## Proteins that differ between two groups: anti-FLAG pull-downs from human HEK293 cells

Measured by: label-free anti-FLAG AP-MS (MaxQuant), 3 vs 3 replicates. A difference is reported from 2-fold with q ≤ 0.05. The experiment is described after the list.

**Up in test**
• PRKDC; 2.4×

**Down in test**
• PRKAR1A; 150×

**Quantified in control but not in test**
• PRKAR2A; 3/3 replicates
• PRKAR2B; 3/3 replicates
• PRKAR1B; 3/3 replicates
• AKAP9; 3/3 replicates
• AKAP1; 3/3 replicates
• PRKACB; 3/3 replicates
• PDE4DIP; 3/3 replicates
• AVPI1; 3/3 replicates
• AKAP7; 3/3 replicates
• AKAP5; 3/3 replicates

The two groups: PKA C alpha W197R vs wild-type PKA C alpha pull-down. FLAG-tagged wild-type PKA catalytic subunit alpha and a W197R mutant were each expressed in human HEK293 cells and pulled down with anti-FLAG beads, and the proteins co-purifying with each bait were compared. Trp197 lies at the interface with the regulatory subunits, which hold the catalytic subunit inactive until cAMP binds and which link it to A-kinase anchor proteins (AKAPs). The study links PKA, acting downstream of prostaglandin E2 and the EP4 receptor, to mitophagy and to suppression of cGAS–STING signalling.

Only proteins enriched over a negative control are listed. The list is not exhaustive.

Almost every difference is a loss with the mutant bait: all four regulatory subunits, the beta catalytic subunit, and the anchoring proteins AKAP1, AKAP5, AKAP7 and AKAP9 along with myomegalin. This is what would be expected if the substitution detaches the kinase from the holoenzyme and its anchoring complexes. The mutant bait itself was recovered at several-fold lower levels than the wild type, but the loss of PRKAR1A is far larger than that.